# E3 ubiquitin-protein ligase RNF114 (Rnf114) in Mus musculus

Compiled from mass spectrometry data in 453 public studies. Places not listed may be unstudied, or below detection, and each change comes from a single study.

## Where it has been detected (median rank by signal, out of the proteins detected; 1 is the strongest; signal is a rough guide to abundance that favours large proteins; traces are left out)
- oocytes and preimplantation embryos  rank 140 of 2600 (1 study)
- MII oocytes  rank 210 of 5200 (3 studies, 150 to 350)
- 1-cell embryo  rank 150 of 2000 (2 studies, 120 to 180)
- full-grown oocytes  rank 220 of 3200 (2 studies, 130 to 310)
- late 1-cell embryo  rank 280 of 5200 (2 studies, 210 to 360)
- 2-cell embryo  rank 180 of 1800 (2 studies, 150 to 200)
- oocytes  rank 190 of 2000 (8 studies, middle half 110 to 280)
- germinal vesicle oocytes  rank 270 of 3800 (2 studies, 170 to 360)
- late 2-cell embryo  rank 320 of 5200 (2 studies, 270 to 380)
- metaphase II oocytes  rank 180 of 1600 (1 study)
- 4-cell embryo  rank 240 of 1700 (4 studies, 190 to 510)
- 8-cell embryo  rank 280 of 1900 (4 studies, 220 to 730)
- morula  rank 400 of 2400 (4 studies, 320 to 960)
- mini-oocytes  rank 870 of 6000 (1 study)
- embryo  rank 890 of 5400 (2 studies, 220 to 1600)
- J774A.1 cells  rank 1100 of 5900 (1 study)
- mast cells  rank 1200 of 6600 (1 study)
- posterior presomitic mesoderm  rank 1300 of 7400 (1 study)
- hepatoma cells  rank 1500 of 8600 (1 study)
- blastocyst  rank 1100 of 4200 (3 studies, 490 to 2500)
- anterior presomitic mesoderm  rank 1500 of 7500 (1 study)
- reticulocytes  rank 820 of 2000 (1 study)
- intestinal crypts  rank 1200 of 4100 (1 study)
- somites  rank 1600 of 7500 (1 study)
- BMA3.1A7 cells  rank 1400 of 5500 (1 study)
- spleen T cells  rank 1100 of 3300 (1 study)
- round spermatids  rank 1500 of 6100 (2 studies, 1200 to 1800)
- lung adenocarcinoma cells  rank 1500 of 5500 (1 study)
- lymph node T cells  rank 1700 of 7000 (1 study)
- retinal progenitor cells  rank 1400 of 4700 (1 study)
- spermatocytes  rank 1700 of 7000 (1 study)
- E0771 cells  rank 1500 of 6000 (1 study)
- spermatogonia  rank 1700 of 7300 (1 study)
- natural killer cells  rank 1400 of 4600 (2 studies, 1300 to 1400)
- neocortex  rank 1500 of 5100 (1 study)
- head  rank 1600 of 5800 (1 study)
- colon  rank 2000 of 8200 (4 studies, 1500 to 3400)
- CD8+ T cells  rank 1800 of 6500 (14 studies, middle half 1500 to 2300)
- leukemia stem cells  rank 1700 of 6100 (2 studies, 1100 to 2400)
- bone marrow  rank 1900 of 7600 (2 studies, 470 to 3400)
- pancreatic cancer organoids  rank 1600 of 5100 (1 study)
- marginal zone B cells  rank 1600 of 4900 (1 study)
- ovary  rank 2000 of 7900 (1 study)
- splenic marginal zone B cells  rank 1600 of 4900 (1 study)
- neural stem cells  rank 1800 of 6000 (2 studies)
- lens  rank 1300 of 3200 (1 study)
- naive CD8+ T cells  rank 1600 of 4700 (2 studies, 1200 to 2000)
- heart  rank 1500 of 4200 (25 studies, middle half 1200 to 2000)
- CD4+ T cells  rank 1900 of 6600 (8 studies, middle half 1400 to 2300)
- Paneth cells (Mus musculus with Salmonella enterica)  rank 1600 of 4600 (1 study)
- blood progenitor cells  rank 2200 of 8300 (1 study)
- Hepa 1-6 cells  rank 1900 of 6100 (2 studies, 1200 to 2600)
- Paneth cells  rank 1600 of 4600 (1 study)
- cortical astrocytes  rank 2000 of 6500 (1 study)
- immortalized bone marrow-derived macrophages  rank 1600 of 4400 (5 studies, 1200 to 2500)
- γδT17 cells  rank 1900 of 6100 (1 study)
- spinal cord stem cell cultures  rank 1700 of 4900 (1 study)
- quadriceps muscle  rank 1600 of 4200 (2 studies, 1200 to 2000)
- soleus muscle  rank 1700 of 4800 (5 studies, 1200 to 2900)
- splenic CD4+ T cells  rank 1000 of 1700 (1 study)
- cortical projection neurons  rank 970 of 1400 (1 study)
- MutuDC cells  rank 2100 of 6400 (1 study)
- left ventricle  rank 1800 of 4800 (5 studies, 1300 to 2400)
- right ventricle  rank 1800 of 4900 (3 studies, 1200 to 2300)
- skeletal muscle  rank 1600 of 3700 (10 studies, middle half 1400 to 2200)
- B cells  rank 2000 of 6000 (3 studies, 1600 to 3200)
- microglia  rank 2100 of 6100 (8 studies, middle half 1800 to 2300)
- right atrium  rank 2000 of 5500 (2 studies, 1700 to 2300)
- neural progenitor cells  rank 1900 of 4600 (2 studies, 1500 to 2300)
- cytotoxic T cells  rank 2300 of 6600 (5 studies, 1600 to 2600)
- intestine  rank 2400 of 7600 (3 studies, 2400 to 2800)
- left atrium  rank 2000 of 5300 (2 studies, 1800 to 2300)
- spleen  rank 2300 of 6600 (11 studies, middle half 1900 to 2600)
- pluripotent stem cells  rank 2400 of 7000 (1 study)
- spleen B cells  rank 2200 of 5900 (2 studies, 2000 to 2400)
- thymus  rank 2500 of 7800 (3 studies, 1200 to 2600)
- visceral adipose tissue  rank 2200 of 6300 (2 studies, 700 to 3800)
- gastrocnemius muscle  rank 1700 of 3800 (4 studies, 1600 to 2300)
- bone marrow-derived macrophages  rank 2200 of 6200 (8 studies, middle half 1900 to 2900)
- N9 microglia  rank 2300 of 6300 (1 study)
- heart left ventricle  rank 1800 of 4200 (3 studies, 1100 to 2300)
- CGR8 cells  rank 2200 of 6000 (1 study)
- Hoxb8-derived macrophages  rank 2100 of 5100 (2 studies, 2000 to 2100)
- pancreatic epithelial cells  rank 2100 of 5400 (1 study)
- cultured microglia  rank 2500 of 7000 (1 study)
- mammary tumor cells  rank 1500 of 2700 (1 study)
- B16 cells  rank 2200 of 5600 (1 study)
- gastruloids  rank 2100 of 5000 (1 study)
- MH22a cells  rank 2400 of 6300 (1 study)
- lung fibroblasts  rank 2500 of 7100 (1 study)
- NSC-34 cells  rank 2400 of 6300 (1 study)
- subcutaneous adipose tissue  rank 2400 of 6200 (2 studies, 810 to 4000)
- testis  rank 2300 of 5900 (7 studies, 1900 to 3200)
- neuroblastoma tumor  rank 2800 of 8200 (2 studies, 1800 to 3800)
- embryonic stem cells  rank 2200 of 5000 (22 studies, middle half 1900 to 2600)
- MEF cells  rank 2200 of 5100 (1 study)
- T cells  rank 2500 of 6800 (2 studies, 1500 to 3600)
- liver  rank 2200 of 5200 (67 studies, middle half 1800 to 2800)
- preMegE bone marrow progenitors  rank 2000 of 4200 (1 study)
- peritoneal exudate cells  rank 2200 of 4700 (1 study)
- blood basophils  rank 1900 of 3700 (1 study)
- diaphragm  rank 2500 of 6100 (1 study)
- embryonic cerebral cortex  rank 2500 of 6200 (2 studies, 820 to 4200)
- cardiac outflow tract  rank 2500 of 6200 (1 study)
- liver sinusoidal endothelial cells  rank 2600 of 6500 (1 study)
- Ba/F3 cells  rank 2400 of 5300 (2 studies, 1600 to 3100)
- induced regulatory T cells  rank 2000 of 3800 (1 study)
- gonadal white adipocytes  rank 2800 of 7600 (1 study)
- lung tumor  rank 2300 of 5000 (2 studies, 1900 to 2700)
- nucleus pulposus  rank 2100 of 4300 (1 study)
- lung  rank 2600 of 6300 (13 studies, middle half 2000 to 2700)
- Th2 cells  rank 2800 of 7200 (2 studies, 1700 to 3900)
- bone marrow pro/pre-B cells  rank 2100 of 4200 (1 study)
- LLC cells  rank 2400 of 5500 (1 study)
- T-cell blasts  rank 2100 of 4100 (1 study)
- rectus femoris muscle  rank 1700 of 2700 (1 study)
- spinal cord macrophages  rank 3000 of 8400 (1 study)
- sciatic nerve  rank 2800 of 7000 (3 studies, 2300 to 4400)
- activated B cells  rank 2900 of 7800 (2 studies, 1900 to 4000)
- heart infarct border zone  rank 1800 of 2900 (1 study)
- lung neutrophils  rank 2100 of 4000 (2 studies, 1600 to 2600)
- preCFU-E bone marrow progenitors  rank 2300 of 4400 (1 study)
- pancreas  rank 2900 of 7400 (2 studies, 2700 to 3100)
- glomeruli  rank 3400 of 9700 (1 study)
- MPC3 cells  rank 1700 of 2500 (1 study)
- naive CD4+ T cells  rank 2100 of 3800 (2 studies, 1400 to 2800)
- large intestine  rank 3000 of 7300 (1 study)
- glomerulus  rank 2800 of 6300 (3 studies, 1900 to 4100)
- pancreatic cancer cells  rank 2900 of 7100 (1 study)
- small cell lung cancer cells  rank 2600 of 5700 (1 study)
- bone marrow neutrophils  rank 2200 of 4000 (3 studies, 2000 to 2500)
- cortical neurons  rank 2700 of 6000 (5 studies, 1500 to 4500)
- hepatocytes  rank 2900 of 6600 (3 studies, 1800 to 3400)
- fetal liver HSPCs  rank 2200 of 3800 (1 study)
- gonadal adipose tissue  rank 2800 of 6400 (1 study)
- Hoxb8 progenitor cells  rank 2500 of 4800 (1 study)
- cerebellum  rank 2900 of 6700 (4 studies, 1900 to 3500)
- preosteoclasts  rank 2700 of 5600 (1 study)
- astrocytes  rank 3000 of 6800 (2 studies, 2600 to 3400)
- muscle  rank 2100 of 3500 (1 study)
- pancreatic islets  rank 3100 of 7200 (4 studies, 2200 to 3600)
- primary myoblasts  rank 2800 of 6000 (1 study)
- AML cells  rank 2700 of 5600 (1 study)
- peripheral nerve  rank 2000 of 2900 (1 study)
- BV-2 cells  rank 2900 of 6200 (3 studies, 2700 to 2900)
- brain endothelial cells  rank 2800 of 5500 (3 studies, 2200 to 4200)
- C2C12 myotubes  rank 2200 of 3600 (1 study)
- pre-B cells  rank 2100 of 3100 (1 study)
- RAW264.7 cells  rank 2700 of 5300 (3 studies, 1400 to 3500)
- synovial fluid cells  rank 2100 of 3100 (1 study)
- hematopoietic progenitor cells  rank 3100 of 6600 (1 study)
- activated splenocytes  rank 2700 of 5000 (1 study)
- bone marrow monocytes  rank 2500 of 4100 (1 study)
- embryonic fibroblasts  rank 3200 of 6700 (15 studies, middle half 2600 to 3800)
- GT1-7 cells  rank 2400 of 3700 (1 study)
- LM3 cells  rank 3000 of 5800 (1 study)
- cecum  rank 2600 of 4200 (1 study)
- retina  rank 2800 of 4800 (5 studies, 2000 to 3200)
- peritoneal macrophages  rank 3300 of 6800 (1 study)
- paw skin  rank 3400 of 6900 (2 studies, 2400 to 4400)
- colon epithelial cells  rank 3500 of 7300 (2 studies, 2300 to 4700)
- prefrontal cortex  rank 2900 of 4900 (2 studies, 2700 to 3100)
- CLU177 cells  rank 2700 of 4100 (1 study)
- immortalized macrophages  rank 2900 of 4900 (1 study)
- subcutaneous white adipose tissue  rank 3300 of 6100 (3 studies, 3000 to 4000)
- colon epithelium (Mus musculus with Citrobacter rodentium)  rank 3300 of 6300 (1 study)
- cortical neurons (Mus musculus with West Nile virus)  rank 2900 of 4800 (1 study)
- NIH-3T3 cells  rank 3500 of 6800 (3 studies, 2600 to 4200)
- aorta  rank 3000 of 4800 (1 study)
- macrophages  rank 3200 of 5500 (2 studies, 2800 to 3500)
- neural retina  rank 3400 of 6200 (2 studies, 3000 to 3700)
- epididymal white adipose tissue  rank 3500 of 6700 (2 studies, 3400 to 3600)
- liver endothelial cells  rank 2700 of 4100 (1 study)
- skin fibroblasts  rank 3100 of 5400 (1 study)
- kidney tubules  rank 3400 of 6100 (2 studies, 2500 to 4200)
- peritoneal mast cells  rank 3000 of 4700 (1 study)
- pericytes  rank 3100 of 5000 (1 study)
- intestinal epithelial cells  rank 3700 of 7300 (1 study)
- kidney  rank 3300 of 5900 (15 studies, middle half 2700 to 3500)
- mIMCD-3 cells  rank 3100 of 5100 (2 studies, 2700 to 3500)
- blood myeloid cells  rank 3400 of 6000 (1 study)
- bEnd.3 cells  rank 3200 of 5300 (2 studies, 3000 to 3400)
- brown adipose tissue  rank 3400 of 6000 (3 studies, 3200 to 3700)
- calvarial osteoblasts  rank 3100 of 4800 (1 study)
- adipose tissue  rank 3600 of 6500 (1 study)
- iKras PDAC cells  rank 3200 of 5100 (1 study)
- Th17 cells  rank 3000 of 4600 (2 studies, 1900 to 4200)
- IMG microglial cells  rank 4000 of 7700 (2 studies, 3600 to 4400)
- embryo head  rank 3900 of 7400 (1 study)
- hippocampus  rank 3600 of 6300 (6 studies, 2700 to 5600)
- thalamus  rank 4300 of 8800 (1 study)
- proximal colon  rank 3500 of 5900 (1 study)
- Neuro-2a cells  rank 4000 of 7200 (2 studies, 3000 to 4900)
- distal colon  rank 3600 of 6000 (1 study)
- cerebral cortex  rank 3900 of 6800 (3 studies, 3100 to 5800)
- cancer-associated fibroblasts  rank 3500 of 5500 (1 study)
- ileum  rank 3700 of 6100 (1 study)
- small intestine  rank 3700 of 6000 (2 studies, 2900 to 4500)
- splenic red pulp macrophages  rank 3800 of 6400 (1 study)
- fibroblasts  rank 3800 of 6400 (2 studies, 3300 to 4400)
- C2C12 cells  rank 3800 of 6100 (2 studies, 3000 to 4600)
- podocytes  rank 4200 of 7400 (1 study)
- stomach  rank 4300 of 7700 (3 studies, 3000 to 4600)
- kidney glomerulus  rank 4700 of 8800 (1 study)
- brain  rank 4400 of 7500 (11 studies, middle half 4000 to 5200)
- muscle stem cells  rank 4300 of 6900 (1 study)
- bone marrow inflammatory monocytes  rank 4200 of 6700 (1 study)
- hypothalamus  rank 4300 of 6700 (4 studies, 4200 to 4700)
- B16-F10 cells  rank 4600 of 7400 (1 study)
- ML-1 cells  rank 4600 of 7000 (1 study)
- forebrain  rank 4800 of 7600 (1 study)
- forearm bone  rank 4500 of 6400 (1 study)
- primary neurons  rank 5500 of 9200 (1 study)

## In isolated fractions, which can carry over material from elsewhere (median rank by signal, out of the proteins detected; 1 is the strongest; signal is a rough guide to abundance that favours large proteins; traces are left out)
- gonadal white adipocytes, culture medium  rank 610 of 6900 (1 study)
- RAW264.7 cells, phagosomes  rank 450 of 2800 (1 study)
- blood plasma, extracellular vesicles  rank 350 of 1500 (1 study)
- MH-S cells, extracellular vesicles  rank 1200 of 4300 (1 study)
- embryonic stem cells, chromatin  rank 1700 of 7900 (1 study)
- kidney, nuclear extract  rank 1800 of 7200 (1 study)
- liver, nuclear extract  rank 1800 of 6500 (1 study)
- bone marrow, cytoplasm  rank 2000 of 8000 (1 study)
- lung, nuclear extract  rank 2100 of 7400 (1 study)

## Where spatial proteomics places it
- actin-binding proteins  cortical neurons, primary neurons
- cytosol  E14TG2a cells
- cytoplasm  liver

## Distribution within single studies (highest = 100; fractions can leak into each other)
- right ventricle 100, left ventricle 76, right atrium 51, left atrium 43
- thymus 100, spleen 86, lung 21
- MII oocytes 100, late 1-cell embryo 94, late 2-cell embryo 79, 4-cell embryo 66, down to blastocyst 11
- microglia 100, cultured microglia 27, BV-2 cells 25
- liver 100, kidney 67, brain 46
- heart 100, skeletal muscle 73, liver 57, small intestine 35, down to stomach 14
- paw skin 100, dorsal spinal cord 34, sciatic nerve 28, dorsal root ganglion 19
- fractions of neural stem cells: cytosol 100, whole 50, nucleus 5

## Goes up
- Compound 27 Elovl1 inhibitor (7 days) vs vehicle, in membrane fraction of bone marrow cells from INR leukemic mice co-cultured with bone marrow endothelial cells: 1.9× (n=3)
- LPS (10 ng/ml, 24 h) vs untreated, in bone marrow-derived macrophages differentiated in vitro with M-CSF from C57BL/6J mice: 1.9× (n=4)
- Lrrc58 siRNA A vs scramble siRNA, in primary hepatocytes isolated from mouse liver, cultured: 1.3× (n=5)
- LPS (6 h) vs untreated, in immortalized mouse macrophages (wild type): 2× (n=3)
- high-fat diet-induced obesity vs chow-fed control, in inguinal white adipose tissue of adult male C57BL/6J mice: 1.9× (n=5)
- wild-type Citrobacter rodentium infection vs uninfected, in intestinal epithelial cells isolated from the colon of mice: 1.4× (n=2)
- Neisseria OMVs (50 µg/mL, 24 h) vs PBS, in mouse macrophages in culture: 3× (n=3)
- LPS (100 ng/ml, 24 h) vs untrained, in macrophages differentiated in culture from mouse Hoxb8 progenitors with M-CSF: 2.5× (n=4)
- poly(I:C) (10 µg/ml, 24 h) vs untrained, in macrophages differentiated in culture from mouse Hoxb8 progenitors with M-CSF: 2.7× (n=4)
- IL-4 vs untreated, in cultured primary mouse mast cells: 1.5× (n=4)
- IgE and IL-4 vs untreated, in cultured primary mouse mast cells: 1.5× (n=4)
- IL-4 and IL-33 vs untreated, in cultured primary mouse mast cells: 2.1× (n=4)
- IgE, IL-4 and IL-33 vs untreated, in cultured primary mouse mast cells: 2× (n=4)
- low arginine vs normal arginine medium, both with DMSO, in mouse MBEC4 brain microvascular endothelial cells: 1.6× (n=3)
- CpG vs mock, in MutuDC dendritic cell line from mouse: 1.5× (n=3)
- postnatal day 5 vs day 2, in oocytes isolated from mouse ovaries: 2.2× (n=6)
- postnatal day 15 vs day 10, in oocytes isolated from mouse ovaries: 2.2× (n=6)

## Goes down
- Lactobacillus reuteri lysate vs untreated, day 8 of differentiation, in 3T3-L1 adipocytes differentiated in culture: 8× (n=4)
- blastocyst vs full-grown oocyte, in blastocysts from C57BL/6J female x PWK/PhJ male mice, cultured in vitro from 8-cell embryos vs full-grown oocytes of C57BL/6J female mice: 15× (n=2)
- 4 weeks vs 1 week of age, in brain of C57BL/6J mice: 1.5× (n=9)
- CRM12 C. rodentium-attached cells (6 dpi) vs uninfected, in EpCAM+ colonic epithelial cells sorted from distal colon of C57BL/6 mice: 1.3× (n=3)
- CYLD-deficient vs wild-type, day 4 of reprogramming, in mouse embryonic fibroblasts and early iPSC colonies during reprogramming with Yamanaka factors: 1.9× (n=3)
- COX10 knockout vs wild type, in gastrocnemius muscle of adult male mice: 1.8× (n=3)
- day 4 neutrophils vs day 0 progenitors, control cells, in neutrophils differentiated from mouse Hoxb8 cells for 4 days vs mouse Hoxb8 cell-derived progenitors, before differentiation: 1.6× (n=3)
- unilateral ureteral obstruction vs sham operation, in kidney of adult mice: quantified only in Sham (n=5)
- 32 °C vs 37 °C, both in 350 mOsm/l medium, in quiescent primary lung fibroblasts from mice, grown to confluence in culture: 1.3× (n=2)
- osmotic stress (sucrose 450 mosm/L, 24 h) vs control medium, both Bpgm knockdown, in mouse embryonic fibroblast (MEF) cells: 1.7× (n=5)
- 4F mini-oocytes (day 21) vs in vivo fully grown oocytes, in oocyte-like cells (mini-oocytes) induced in culture from mouse embryonic stem cells vs fully grown oocytes collected from ovaries of mice: 3.8× (n=3)
- 8F mini-oocytes (day 21) vs in vivo fully grown oocytes, in oocyte-like cells (mini-oocytes) induced in culture from mouse embryonic stem cells vs fully grown oocytes collected from ovaries of mice: 4.7× (n=3)
- 24 h 2D culture of primary hepatocytes vs whole liver, in primary hepatocytes isolated from liver of adult male C57BL/6NTac mice and 2D-cultured vs liver of adult male C57BL/6NTac mice: 2.1× (n=8)
- Ube2h conditional knockout (Vav1-Cre) vs wild type, in sorted blood reticulocytes of mice: 1.5× (n=3)

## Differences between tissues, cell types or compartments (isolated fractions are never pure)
- MoVes vs large EVs, in extracellular vesicles from mouse 4T1 breast cancer cells: 3.6× lower (n=3)
- isolated brain endothelial cells vs full brain tissue, in Mus musculus: 3.5× higher (n=4)
- cerebellum vs frontal cortex, in Mus musculus: 1.7× higher (n=8)
- distal vs proximal colon epithelium, in Mus musculus: 1.6× lower (n=4)
- kidney vs brain, in Mus musculus: 1.5× higher (n=2)
- left atrium vs left ventricle, in heart tissue of mice: 1.8× lower (n=3)
- liver vs brain, in Mus musculus: 1.7× higher (n=2)
- liver vs brain, in Mus musculus: 2.2× higher (n=2)
- lung vs liver, ZT7, in Mus musculus nuclear extract: 1.5× lower (n=3)
- nucleus vs whole cell input, in mouse neural stem cells: 9.5× lower (n=4)
- nucleus vs cytosol, in mouse neural stem cells: 19× lower (n=4)
- right atrium vs right ventricle, in heart tissue of mice: 2× lower (n=3)
- exosomes vs parental cell lysate, in Mus musculus T-cell blasts: 2.2× higher (n=3)
- TIS vs parental cell lysate, in Mus musculus T-cell blasts: 2.9× higher (n=3)